Title: Proteins in extracellular vesicles isolated from domestic pig colostrum and milk (rows 1–139 of 279)

Extracellular vesicles, including exosomes, were isolated from sow colostrum (day of farrowing) and mature milk (one and two weeks after birth) by ultracentrifugation followed by size-exclusion chromatography. The material from all time points was pooled and analysed together. Milk vesicles are thought to carry proteins and RNA that may influence immune development and growth in the suckling piglet.

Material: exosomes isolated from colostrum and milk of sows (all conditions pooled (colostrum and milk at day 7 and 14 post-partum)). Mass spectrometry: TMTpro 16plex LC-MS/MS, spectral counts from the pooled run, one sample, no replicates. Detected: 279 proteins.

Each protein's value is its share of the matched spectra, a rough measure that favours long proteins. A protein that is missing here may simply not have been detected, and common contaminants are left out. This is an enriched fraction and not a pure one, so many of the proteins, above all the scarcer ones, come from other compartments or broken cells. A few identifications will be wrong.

symbol	name	share (%)
MFGE8	Lactadherin	8.6
A0A287ALC1	Ig mu chain C region	4.6
BTN1A1	Butyrophilin subfamily 1 member A1	4.1
CSN3	Kappa-casein	3
XDH	Xanthine dehydrogenase	2.8
CSN2	Beta-casein	2.8
SLC34A2	Sodium-dependent phosphate transport protein 2B isoform X1	2.6
CSN1S1	Alpha-S1-casein	2.1
A0A0A0MY58	Ig-like domain-containing protein	1.9
CD36	CD36 molecule	1.8
CSN1S2	Alpha-S2-casein	1.7
APOE	Apolipoprotein E	1.6
THBS1	Uncharacterized protein	1.3
A0A287B626	Uncharacterized protein	1.2
ACSL3	Acyl-CoA synthetase long chain family member 3	1.2
EZR	Ezrin	1.2
ANPEP	Aminopeptidase	1.2
ACTB	Actin, cytoplasmic 1	1.1
HAPLN3	Hyaluronan and proteoglycan link protein 3	1
CPM	Carboxypeptidase M	1
PIGR	Polymeric immunoglobulin receptor	1
CLU	Clusterin	0.95
LTF	Lactotransferrin	0.93
PDCD6IP	BRO1 domain-containing protein	0.89
MUC4	Uncharacterized protein	0.88
ADFP	Perilipin	0.84
HSPA8	Uncharacterized protein	0.81
A0A287A4Y3	Ig-like domain-containing protein	0.81
GANAB	Neutral alpha-glucosidase AB	0.8
APOA1	Apolipoprotein A-I	0.72
TLR2	Toll-like receptor 2	0.72
LPL	Lipoprotein lipase	0.68
MUC1	SEA domain-containing protein	0.68
MYOF	Myoferlin	0.6
SLC6A14	Transporter	0.58
SLC9A3R1	Na(+)/H(+) exchange regulatory cofactor NHE-RF	0.58
FABP3	Fatty acid-binding protein, heart	0.56
GDI2	Rab GDP dissociation inhibitor	0.53
B4GALT1	Beta-1,4-galactosyltransferase 1	0.53
SDCBP	Syndecan binding protein	0.52
A0A286ZIM1	Ig-like domain-containing protein	0.51
GPRC5B	G protein-coupled receptor class C group 5 member B	0.5
PAEP	Beta-lactoglobulin-1A/1C	0.5
BAIAP2	BAI1 associated protein 2	0.49
PGLYRP1	Peptidoglycan-recognition protein	0.47
FASN	Uncharacterized protein	0.45
IFITM3	Uncharacterized protein	0.44
A0A5G2QXT5	Ig-like domain-containing protein	0.44
MSN	Moesin	0.44
RAB1A	Ras-related protein Rab-1A	0.43
MGP	Matrix Gla protein	0.41
MUC15	Mucin 15, cell surface associated	0.41
C3	Complement C3	0.38
ALB	Serum albumin	0.36
CHRDL2	Chordin like 2	0.36
RAP1A	RAP1A, member of RAS oncogene family	0.36
ANXA2	Annexin A2	0.34
RAB18	RAB18, member RAS oncogene family	0.33
SAA3	Serum amyloid A protein	0.31
SERPINF1	Serpin family F member 1	0.31
A0A075B7H9	Ig-like domain-containing protein	0.31
14-3-3zeta	14-3-3 protein zeta/delta	0.31
PLIN3	Perilipin	0.3
MSTN	Growth/differentiation factor 8	0.27
FBLN2	Fibulin 2	0.27
IST1	IST1 factor associated with ESCRT-III	0.25
TTYH2	Protein tweety homolog	0.25
ITIH2	Inter-alpha-trypsin inhibitor heavy chain H2	0.25
FGA	Fibrinogen alpha chain	0.25
SLC29A1	Equilibrative nucleoside transporter 1 isoform 2	0.25
RAB7A	RAB7A, member RAS oncogene family	0.25
CP	Ceruloplasmin	0.25
SMPDL3B	Sphingomyelin phosphodiesterase acid like 3B	0.25
STXBP2	Syntaxin-binding protein 2	0.24
CHID1	Chitinase domain containing 1	0.24
MVB12A	Multivesicular body subunit 12A	0.24
ARF1	ADP ribosylation factor 1	0.23
CD5L	Uncharacterized protein	0.23
RALA	RAS like proto-oncogene A	0.23
VPS4B	Vacuolar protein sorting 4 homolog B	0.22
ABCG2	Broad substrate specificity ATP-binding cassette transporter ABCG2	0.22
RAB11A	Ras-related protein Rab-11A	0.22
GNB2	G protein subunit beta 2	0.22
FMOD	Fibromodulin	0.22
GSN	Gelsolin	0.22
CEACAM1	Uncharacterized protein	0.22
EPS8	Epidermal growth factor receptor pathway substrate 8	0.2
GPRC5C	G protein-coupled receptor class C group 5 member C	0.2
VTA1	Vesicle trafficking 1	0.2
VTN	Vitronectin	0.2
ANXA11	Annexin	0.2
STX3	Syntaxin 3	0.2
SRC	Tyrosine-protein kinase	0.19
RAB2A	RAB2A, member RAS oncogene family	0.19
CD82	Tetraspanin	0.19
FGB	Fibrinogen beta chain	0.19
CHMP2A	Charged multivesicular body protein 2A	0.19
SERPIND1	Serpin family D member 1	0.18
EEF1A1	Elongation factor 1-alpha	0.18
A2M	Alpha-2-macroglobulin	0.18
ATP2B2	Calcium-transporting ATPase	0.18
ARHGDIA	Rho GDP dissociation inhibitor alpha	0.18
A0A287A3T6	Ig-like domain-containing protein	0.18
CLIC1	Chloride intracellular channel protein	0.18
ENO1	Alpha-enolase isoform 1	0.17
SIL1	Nucleotide exchange factor SIL1	0.17
HSPA1B	Heat shock 70 kDa protein 1B	0.17
RAC1	Rac family small GTPase 1	0.17
RAB35	Uncharacterized protein	0.17
FGG	Fibrinogen gamma chain	0.17
ATP6AP2	ATPase H+ transporting accessory protein 2	0.16
GNA13	G protein subunit alpha 13	0.16
BROX	BRO1 domain and CAAX motif containing	0.16
CDK2	Cyclin dependent kinase 2	0.16
ANXA6	Annexin	0.16
VPS37B	VPS37 C-terminal domain-containing protein	0.15
A0A5G2QN35	UEV domain-containing protein	0.15
VAT1	Synaptic vesicle membrane protein VAT-1 homolog	0.14
VWA2	von Willebrand factor A domain containing 2	0.14
APOA4	Apolipoprotein A-IV	0.14
PDCD6	Programmed cell death 6	0.14
SERPINC1	SERPIN domain-containing protein	0.14
SNAP23	Synaptosomal-associated protein	0.14
PGK1	Phosphoglycerate kinase 1	0.14
PPIC	Peptidyl-prolyl cis-trans isomerase	0.14
CFL1	Cofilin-1	0.14
PRDX5	Peroxiredoxin	0.14
FLOT1	Flotillin-1	0.14
TSPAN1	Tetraspanin	0.13
CDC42	Cell division control protein 42 homolog	0.13
CKB	Creatine kinase B-type	0.13
A0A075B7J0	Ig-like domain-containing protein	0.13
SLC44A2	Choline transporter-like protein 2	0.13
EPS8L2	EPS8 like 2	0.11
ERAP1	Aminopeptidase	0.11
RHOA	Ras homolog family member A	0.11
C4A	Uncharacterized protein	0.11
PZP	Uncharacterized protein	0.11
ACSL6	AMP-binding domain-containing protein	0.11

The most abundant proteins are typical of the milk fat globule membrane and milk vesicles, including lactadherin, butyrophilin, xanthine dehydrogenase and CD36. The classic exosome markers ALIX (PDCD6IP) and syntenin (SDCBP) are also detected at lower levels. Caseins, immunoglobulin chains and the polymeric immunoglobulin receptor also rank high. Casein micelles and secretory antibodies commonly co-purify with milk vesicles, so these proteins may partly reflect carry-over rather than vesicle cargo. Values are each protein's share of all spectral counts in a single pooled run, not absolute amounts.